# Kv1.3 channel proximity interactome in human Jurkat T cells by TurboID biotinylation [1-144 of 288]

The voltage-gated potassium channel Kv1.3 (KCNA3) helps set membrane potential in T cells and sustains the calcium entry that drives their activation. Jurkat T cells stably expressing Kv1.3 fused at either end to the biotin ligase TurboID were given biotin for an hour, so that proteins within a few tens of nanometres of the channel became biotinylated. These proteins were then captured on streptavidin and compared with the same capture from Jurkat cells lacking TurboID. The N-terminal, C-terminal and PDZ-motif-deleted C-terminal fusion lines are grouped together here.

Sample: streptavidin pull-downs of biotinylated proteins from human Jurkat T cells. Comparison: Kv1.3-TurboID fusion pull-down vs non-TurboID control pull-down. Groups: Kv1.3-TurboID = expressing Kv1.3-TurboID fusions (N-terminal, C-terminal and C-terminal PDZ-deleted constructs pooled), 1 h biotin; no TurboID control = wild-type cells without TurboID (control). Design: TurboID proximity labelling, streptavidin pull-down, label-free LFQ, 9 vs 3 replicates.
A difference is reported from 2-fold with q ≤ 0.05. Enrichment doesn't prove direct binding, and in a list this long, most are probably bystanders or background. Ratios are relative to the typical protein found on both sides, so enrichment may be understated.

Of 789 proteins tested, 288 were enriched.

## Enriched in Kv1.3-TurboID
{"gene": "SEC24B", "protein name": "Protein transport protein Sec24B", "fold": "300-fold", "consistent replicates": "9/9", "q": 0.002}
{"gene": "SPTAN1", "protein name": "Spectrin alpha chain, non-erythrocytic 1", "fold": "200-fold", "consistent replicates": "9/9", "q": 0.002}
{"gene": "PAK2", "protein name": "Serine/threonine-protein kinase PAK 2", "fold": "130-fold", "consistent replicates": "9/9", "q": 0.002}
{"gene": "GSPT1", "protein name": "Eukaryotic peptide chain release factor GTP-binding subunit ERF3A", "fold": "86-fold", "consistent replicates": "9/9", "q": 0.002}
{"gene": "IFI16", "protein name": "Gamma-interferon-inducible protein 16", "fold": "80-fold", "consistent replicates": "9/9", "q": 0.002}
{"gene": "IGF2R", "protein name": "Cation-independent mannose-6-phosphate receptor", "fold": "76-fold", "consistent replicates": "9/9", "q": 0.002}
{"gene": "ZC3HAV1", "protein name": "Zinc finger CCCH-type antiviral protein 1", "fold": "59-fold", "consistent replicates": "9/9", "q": 0.003}
{"gene": "MAP4", "protein name": "Microtubule-associated protein", "fold": "54-fold", "consistent replicates": "9/9", "q": 0.002}
{"gene": "FLNA", "protein name": "Filamin-A", "fold": "44-fold", "consistent replicates": "9/9", "q": 0.0007}
{"gene": "LNPEP", "protein name": "Leucyl-cystinyl aminopeptidase", "fold": "27-fold", "consistent replicates": "9/9", "q": 0.001}
{"gene": "EIF4G2", "protein name": "Eukaryotic translation initiation factor 4 gamma 2", "fold": "24-fold", "consistent replicates": "9/9", "q": 0.01}
{"gene": "RANBP2", "protein name": "E3 SUMO-protein ligase RanBP2", "fold": "22-fold", "consistent replicates": "9/9", "q": 0.01}
{"gene": "CCT8", "protein name": "T-complex protein 1 subunit theta", "fold": "20-fold", "consistent replicates": "9/9", "q": 0.002}
{"gene": "TFRC", "protein name": "Transferrin receptor protein 1", "fold": "20-fold", "consistent replicates": "9/9", "q": 0.01}
{"gene": "VIM", "protein name": "Vimentin", "fold": "17-fold", "consistent replicates": "9/9", "q": 0.002}
{"gene": "LCP1", "protein name": "Plastin-2", "fold": "17-fold", "consistent replicates": "9/9", "q": 0.007}
{"gene": "RTN4", "protein name": "Reticulon-4", "fold": "17-fold", "consistent replicates": "9/9", "q": 0.02}
{"gene": "SLC3A2", "protein name": "Amino acid transporter heavy chain SLC3A2", "fold": "13-fold", "consistent replicates": "9/9", "q": 0.01}
{"gene": "GOLGA4", "protein name": "Golgin subfamily A member 4", "fold": "13-fold", "consistent replicates": "9/9", "q": 0.01}
{"gene": "PTPRC", "protein name": "Receptor-type tyrosine-protein phosphatase C", "fold": "13-fold", "consistent replicates": "9/9", "q": 0.02}
{"gene": "SPTBN1", "protein name": "Spectrin beta chain, non-erythrocytic 1", "fold": "12-fold", "consistent replicates": "9/9", "q": 0.002}
{"gene": "HSPH1", "protein name": "Heat shock protein 105 kDa", "fold": "11-fold", "consistent replicates": "9/9", "q": 0.03}
{"gene": "AP3D1", "protein name": "AP-3 complex subunit delta-1", "fold": "11-fold", "consistent replicates": "9/9", "q": 0.002}
{"gene": "MSN", "protein name": "Moesin", "fold": "10-fold", "consistent replicates": "9/9", "q": 0.002}
{"gene": "GALNT2", "protein name": "Polypeptide N-acetylgalactosaminyltransferase 2", "fold": "9.8-fold", "consistent replicates": "9/9", "q": 0.01}
{"gene": "TMPO", "protein name": "Lamina-associated polypeptide 2, isoforms beta/gamma", "fold": "9.5-fold", "consistent replicates": "9/9", "q": 0.04}
{"gene": "DOCK2", "protein name": "Dedicator of cytokinesis protein 2", "fold": "8.7-fold", "consistent replicates": "9/9", "q": 0.03}
{"gene": "GPI", "protein name": "Glucose-6-phosphate isomerase", "fold": "7.9-fold", "consistent replicates": "9/9", "q": 0.01}
{"gene": "UPF1", "protein name": "Regulator of nonsense transcripts 1", "fold": "6.9-fold", "consistent replicates": "9/9", "q": 0.01}
{"gene": "CC2D1A", "protein name": "Coiled-coil and C2 domain-containing protein 1A", "fold": "6.9-fold", "consistent replicates": "9/9", "q": 0.05}
{"gene": "LBR", "protein name": "Delta(14)-sterol reductase LBR", "fold": "6.8-fold", "consistent replicates": "9/9", "q": 0.04}
{"gene": "NUDT5", "protein name": "ADP-sugar pyrophosphatase", "fold": "6.1-fold", "consistent replicates": "9/9", "q": 0.009}
{"gene": "DYNC1H1", "protein name": "Cytoplasmic dynein 1 heavy chain 1", "fold": "5.9-fold", "consistent replicates": "9/9", "q": 0.05}
{"gene": "CYRIB", "protein name": "CYFIP-related Rac1 interactor B", "fold": "5.7-fold", "consistent replicates": "9/9", "q": 0.01}
{"gene": "SF3B1", "protein name": "Splicing factor 3B subunit 1", "fold": "5.5-fold", "consistent replicates": "9/9", "q": 0.03}
{"gene": "VCP", "protein name": "Transitional endoplasmic reticulum ATPase", "fold": "5.3-fold", "consistent replicates": "9/9", "q": 0.02}
{"gene": "LCK", "protein name": "Tyrosine-protein kinase Lck", "fold": "5.1-fold", "consistent replicates": "9/9", "q": 0.03}
{"gene": "ARHGDIB", "protein name": "Rho GDP-dissociation inhibitor 2", "fold": "4.8-fold", "consistent replicates": "9/9", "q": 0.009}
{"gene": "FERMT3", "protein name": "Fermitin family homolog 3", "fold": "4.7-fold", "consistent replicates": "9/9", "q": 0.02}
{"gene": "SF3B3", "protein name": "Splicing factor 3B subunit 3", "fold": "4.4-fold", "consistent replicates": "9/9", "q": 0.007}
{"gene": "MYH9", "protein name": "Myosin-9", "fold": "4.2-fold", "consistent replicates": "9/9", "q": 0.01}
{"gene": "PRPF8", "protein name": "Pre-mRNA-processing-splicing factor 8", "fold": "4.1-fold", "consistent replicates": "9/9", "q": 0.04}
{"gene": "PSMD6", "protein name": "26S proteasome non-ATPase regulatory subunit 6", "fold": "4.1-fold", "consistent replicates": "9/9", "q": 0.01}
{"gene": "PSMD3", "protein name": "26S proteasome non-ATPase regulatory subunit 3", "fold": "3.9-fold", "consistent replicates": "9/9", "q": 0.03}
{"gene": "NUP98", "protein name": "Nuclear pore complex protein Nup98-Nup96", "fold": "3.3-fold", "consistent replicates": "9/9", "q": 0.04}
{"gene": "TXN", "protein name": "Thioredoxin", "fold": "3.2-fold", "consistent replicates": "9/9", "q": 0.03}
{"gene": "GDI2", "protein name": "Rab GDP dissociation inhibitor beta", "fold": "3-fold", "consistent replicates": "9/9", "q": 0.03}
{"gene": "RAC1/RAC3", "protein name": "Ras-related C3 botulinum toxin substrate 1", "fold": "2.9-fold", "consistent replicates": "9/9", "q": 0.02}
{"gene": "XPO1", "protein name": "Exportin-1", "fold": "2.9-fold", "consistent replicates": "9/9", "q": 0.05}
{"gene": "KIF5B", "protein name": "Kinesin-1 heavy chain", "fold": "2.7-fold", "consistent replicates": "9/9", "q": 0.04}
{"gene": "SEPTIN7", "protein name": "Septin-7", "fold": "2.6-fold", "consistent replicates": "9/9", "q": 0.01}
{"gene": "TKT", "protein name": "Transketolase", "fold": "2.6-fold", "consistent replicates": "9/9", "q": 0.02}
{"gene": "PGD", "protein name": "6-phosphogluconate dehydrogenase, decarboxylating", "fold": "2.6-fold", "consistent replicates": "9/9", "q": 0.02}
{"gene": "EIF3L", "protein name": "Eukaryotic translation initiation factor 3 subunit L", "fold": "2.5-fold", "consistent replicates": "9/9", "q": 0.03}
{"gene": "CAPZB", "protein name": "F-actin-capping protein subunit beta", "fold": "2.4-fold", "consistent replicates": "9/9", "q": 0.02}
{"gene": "ARHGDIA", "protein name": "Rho GDP-dissociation inhibitor 1", "fold": "2.3-fold", "consistent replicates": "9/9", "q": 0.05}
{"gene": "TARS1", "protein name": "Threonine--tRNA ligase 1, cytoplasmic", "fold": "2.1-fold", "consistent replicates": "9/9", "q": 0.05}
{"gene": "PCBP1", "protein name": "Poly(rC)-binding protein 1", "fold": "2.1-fold", "consistent replicates": "9/9", "q": 0.05}
{"gene": "AHCY", "protein name": "Adenosylhomocysteinase", "fold": "2-fold", "consistent replicates": "9/9", "q": 0.03}

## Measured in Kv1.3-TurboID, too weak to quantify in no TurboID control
{"symbol": "SYNRG", "name": "Synergin gamma", "replicates detected": "9/9"}
{"symbol": "AGFG1", "name": "Arf-GAP domain and FG repeat-containing protein 1", "replicates detected": "9/9"}
{"symbol": "CLINT1", "name": "Clathrin interactor 1", "replicates detected": "9/9"}
{"symbol": "BUD13", "name": "BUD13 homolog", "replicates detected": "9/9"}
{"symbol": "SEC23IP", "name": "SEC23-interacting protein", "replicates detected": "9/9"}
{"symbol": "EPB41", "name": "Protein 4.1", "replicates detected": "9/9"}
{"symbol": "SCRIB", "name": "Protein scribble homolog", "replicates detected": "9/9"}
{"symbol": "HCLS1", "name": "Hematopoietic lineage cell-specific protein", "replicates detected": "9/9"}
{"symbol": "EPS15", "name": "Epidermal growth factor receptor substrate 15", "replicates detected": "9/9"}
{"symbol": "SYAP1", "name": "Synapse-associated protein 1", "replicates detected": "9/9"}
{"symbol": "WASHC2A", "name": "WASH complex subunit 2A", "replicates detected": "9/9"}
{"symbol": "LYPLA2", "name": "Acyl-protein thioesterase 2", "replicates detected": "9/9"}
{"symbol": "SYNJ2", "name": "Synaptojanin-2", "replicates detected": "9/9"}
{"symbol": "CD2AP", "name": "CD2-associated protein", "replicates detected": "9/9"}
{"symbol": "RAB11FIP1", "name": "Rab11 family-interacting protein 1", "replicates detected": "9/9"}
{"symbol": "NUP214", "name": "Nuclear pore complex protein Nup214", "replicates detected": "9/9"}
{"symbol": "C1orf198", "name": "Uncharacterized protein C1orf198", "replicates detected": "9/9"}
{"symbol": "KCNA3", "name": "Potassium voltage-gated channel subfamily A member 3", "replicates detected": "9/9"}
{"symbol": "ARFGAP1", "name": "ADP-ribosylation factor GTPase-activating protein 1", "replicates detected": "9/9"}
{"symbol": "USO1", "name": "General vesicular transport factor p115", "replicates detected": "9/9"}
{"symbol": "NUP153", "name": "Nuclear pore complex protein Nup153", "replicates detected": "9/9"}
{"symbol": "ARFGAP2", "name": "ADP-ribosylation factor GTPase-activating protein 2", "replicates detected": "9/9"}
{"symbol": "PDXDC1", "name": "Pyridoxal-dependent decarboxylase domain-containing protein 1", "replicates detected": "9/9"}
{"symbol": "PSD4", "name": "PH and SEC7 domain-containing protein 4", "replicates detected": "9/9"}
{"symbol": "XRN1", "name": "5'-3' exoribonuclease 1", "replicates detected": "9/9"}
{"symbol": "TNRC6B", "name": "Trinucleotide repeat-containing gene 6B protein", "replicates detected": "9/9"}
{"symbol": "CD247", "name": "T-cell surface glycoprotein CD3 zeta chain", "replicates detected": "9/9"}
{"symbol": "AP4E1", "name": "AP-4 complex subunit epsilon-1", "replicates detected": "9/9"}
{"symbol": "LIMD1", "name": "LIM domain-containing protein 1", "replicates detected": "9/9"}
{"symbol": "PLEKHA5", "name": "Pleckstrin homology domain-containing family A member 5", "replicates detected": "9/9"}
{"symbol": "SNAP29", "name": "Synaptosomal-associated protein 29", "replicates detected": "9/9"}
{"symbol": "STAM", "name": "Signal transducing adapter molecule 1", "replicates detected": "9/9"}
{"symbol": "EHBP1", "name": "EH domain-binding protein 1", "replicates detected": "9/9"}
{"symbol": "SNX1", "name": "Sorting nexin-1", "replicates detected": "9/9"}
{"symbol": "PDLIM1", "name": "PDZ and LIM domain protein 1", "replicates detected": "9/9"}
{"symbol": "EDC3", "name": "Enhancer of mRNA-decapping protein 3", "replicates detected": "9/9"}
{"symbol": "DBNL", "name": "Drebrin-like protein", "replicates detected": "9/9"}
{"symbol": "FNBP1L", "name": "Formin-binding protein 1-like", "replicates detected": "9/9"}
{"symbol": "TMED8", "name": "Protein TMED8", "replicates detected": "9/9"}
{"symbol": "Q6ZSR9", "name": "Uncharacterized protein FLJ45252", "replicates detected": "9/9"}
{"symbol": "TFG", "name": "Protein TFG", "replicates detected": "9/9"}
{"symbol": "TNKS1BP1", "name": "182 kDa tankyrase-1-binding protein", "replicates detected": "9/9"}
{"symbol": "LSG1", "name": "Large subunit GTPase 1 homolog", "replicates detected": "9/9"}
{"symbol": "PIKFYVE", "name": "1-phosphatidylinositol 3-phosphate 5-kinase", "replicates detected": "9/9"}
{"symbol": "NCK1", "name": "SH2/SH3 adapter protein NCK1", "replicates detected": "9/9"}
{"symbol": "JPT2", "name": "Jupiter microtubule associated homolog 2", "replicates detected": "9/9"}
{"symbol": "FAM114A2", "name": "Protein FAM114A2", "replicates detected": "9/9"}
{"symbol": "LASP1", "name": "LIM and SH3 domain protein 1", "replicates detected": "9/9"}
{"symbol": "SCYL2", "name": "SCY1-like protein 2", "replicates detected": "9/9"}
{"symbol": "STMN1", "name": "Stathmin", "replicates detected": "9/9"}
{"symbol": "RAPGEF6", "name": "Rap guanine nucleotide exchange factor 6", "replicates detected": "9/9"}
{"symbol": "TNRC6C", "name": "Trinucleotide repeat-containing gene 6C protein", "replicates detected": "9/9"}
{"symbol": "GORASP2", "name": "Golgi reassembly-stacking protein 2", "replicates detected": "9/9"}
{"symbol": "NISCH", "name": "Nischarin", "replicates detected": "9/9"}
{"symbol": "MINK1", "name": "Misshapen-like kinase 1", "replicates detected": "9/9"}
{"symbol": "ATXN2L", "name": "Ataxin-2-like protein", "replicates detected": "9/9"}
{"symbol": "SRP54", "name": "Signal recognition particle subunit SRP54", "replicates detected": "9/9"}
{"symbol": "SLK", "name": "STE20-like serine/threonine-protein kinase", "replicates detected": "9/9"}
{"symbol": "SCAMP1", "name": "Secretory carrier-associated membrane protein 1", "replicates detected": "9/9"}
{"symbol": "CNN2", "name": "Calponin-2", "replicates detected": "9/9"}
{"symbol": "IGBP1", "name": "Immunoglobulin-binding protein 1", "replicates detected": "9/9"}
{"symbol": "CEP350", "name": "Centrosome-associated protein 350", "replicates detected": "9/9"}
{"symbol": "RABL6", "name": "Rab-like protein 6", "replicates detected": "9/9"}
{"symbol": "SMCR8", "name": "Guanine nucleotide exchange protein SMCR8", "replicates detected": "9/9"}
{"symbol": "LAMTOR1", "name": "Ragulator complex protein LAMTOR1", "replicates detected": "9/9"}
{"symbol": "DOCK10", "name": "Dedicator of cytokinesis protein 10", "replicates detected": "9/9"}
{"symbol": "SASH3", "name": "SAM and SH3 domain-containing protein 3", "replicates detected": "9/9"}
{"symbol": "NF2", "name": "Merlin", "replicates detected": "9/9"}
{"symbol": "ARFIP1", "name": "Arfaptin-1", "replicates detected": "9/9"}
{"symbol": "OSBPL9", "name": "Oxysterol-binding protein-related protein 9", "replicates detected": "9/9"}
{"symbol": "SCFD1", "name": "Sec1 family domain-containing protein 1", "replicates detected": "9/9"}
{"symbol": "USP6NL", "name": "USP6 N-terminal-like protein", "replicates detected": "9/9"}
{"symbol": "PICALM", "name": "Phosphatidylinositol-binding clathrin assembly protein", "replicates detected": "9/9"}
{"symbol": "RCSD1", "name": "CapZ-interacting protein", "replicates detected": "9/9"}
{"symbol": "SLC35E1", "name": "Solute carrier family 35 member E1", "replicates detected": "9/9"}
{"symbol": "RINT1", "name": "RAD50-interacting protein 1", "replicates detected": "9/9"}
{"symbol": "GPATCH1", "name": "G patch domain-containing protein 1", "replicates detected": "9/9"}
{"symbol": "ITGA4", "name": "Integrin alpha-4", "replicates detected": "9/9"}
{"symbol": "JPT1", "name": "Jupiter microtubule associated homolog 1", "replicates detected": "9/9"}
{"symbol": "SNAP23", "name": "Synaptosomal-associated protein 23", "replicates detected": "9/9"}
{"symbol": "STAMBPL1", "name": "AMSH-like protease", "replicates detected": "9/9"}
{"symbol": "WDR44", "name": "WD repeat-containing protein 44", "replicates detected": "9/9"}
{"symbol": "ACBD3", "name": "Golgi resident protein GCP60", "replicates detected": "9/9"}
{"symbol": "PHACTR4", "name": "Phosphatase and actin regulator 4", "replicates detected": "9/9"}
{"symbol": "CASKIN2", "name": "Caskin-2", "replicates detected": "9/9"}

Vesicle trafficking and clathrin-adaptor proteins stand out: SEC24B, AP3D1, EPS15, CLINT1, AGFG1 and SYNRG are enriched or seen only with the fusions. So do membrane-cytoskeleton and surface proteins such as spectrins, filamin-A, moesin, protein 4.1, the transferrin receptor and the leukocyte phosphatase CD45 (PTPRC). Proximity labelling marks neighbours within the ligase's reach, not necessarily direct binding partners, and the fusion channel was overexpressed.